# Escherichia coli yeiE, Uncharacterized HTH-type transcriptional regulator YeiE

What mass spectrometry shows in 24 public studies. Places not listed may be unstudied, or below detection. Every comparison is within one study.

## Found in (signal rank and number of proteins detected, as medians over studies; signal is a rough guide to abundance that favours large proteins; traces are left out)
cultured cells (Escherichia coli with Escherichia virus T7); #1300 of 2700 (1 study)
cultured cells; #1300 of 2100 (16 studies, middle half 1100 to 1500)
cultured cells (Escherichia coli with Escherichia phage hildybeyeler); #1600 of 2400 (1 study)
biofilm; #1600 of 2400 (1 study)

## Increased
0.05 mM IPTG vs no IPTG, phaB plasmid, in engineered E. coli strain MX203 cultures: 8.9x (n=3)

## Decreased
editing-deficient IleRS vs wild-type IleRS, both with clpB deletion and valine added, in Escherichia coli K-12 cells: 2.3x (n=4)
editing-deficient IleRS vs wild-type IleRS, both with clpB deletion and norvaline added, in Escherichia coli K-12 cells: 1.9x (n=4)
valine added vs no addition, editing-deficient IleRS with clpB deletion, in Escherichia coli K-12 cells: 2.1x (n=4)
norvaline added vs no addition, editing-deficient IleRS with clpB deletion, in Escherichia coli K-12 cells: 2x (n=4); this study has 2 more such comparisons
periplasmic hGH production (Hbp signal peptide) vs empty vector, in Escherichia coli W3110 Δrha cells carrying a rhamnose-inducible expression vector, grown in LB: 2.1x (n=3)
periplasmic hGH production (OmpA signal peptide) vs empty vector, in Escherichia coli W3110 Δrha cells carrying a rhamnose-inducible expression vector, grown in LB: quantified only in empty vector (n=3)
hfq deletion vs wild type, in Escherichia coli K-12 MG1655 cells grown in Gutnick minimal medium and nitrogen-starved for 24 h: 1.4x (n=3)
5x rnpA49 amplification vs rnpA49 parent, both at 40 C, in Escherichia coli K-12 MG1655 cultures: 1.7x (n=2)
stationary phase (22 h) vs exponential phase (3 h), in Escherichia coli BLR(DE3) cells grown in Luria Bertani broth: 1.8x (n=5)

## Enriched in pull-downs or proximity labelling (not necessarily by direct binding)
DXPS pull-down vs blank control, in pull-downs from Escherichia coli MG1655 lysate with His-tag immobilized DXPS: 3.3x (n=3, technical repeats)